**Phosphopyruvate hydratase (LOC100803925) in Glycine max**

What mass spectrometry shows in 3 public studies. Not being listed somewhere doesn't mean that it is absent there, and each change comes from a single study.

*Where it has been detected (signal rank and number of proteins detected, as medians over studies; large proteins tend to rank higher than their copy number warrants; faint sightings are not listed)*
* root — #760 of 5500 (1 study)
* alternative protein food — #2200 of 4300 (1 study)

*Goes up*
* first trifoliate leaves of soybean (Williams 82) seedlings grown hydroponically | low phosphate vs high phosphate | quantified only in Low phosphate (n=3)
* roots including hypocotyl of 4-day-old soybean seedlings, cultivar Enrei | flooding (2 days) vs non-flooded, in wild type | 3.2-fold (n=3)
* roots including hypocotyl of 4-day-old soybean seedlings, flooding-tolerant mutant line | flooding (2 days) vs non-flooded, in mutant line | 3.7-fold (n=3)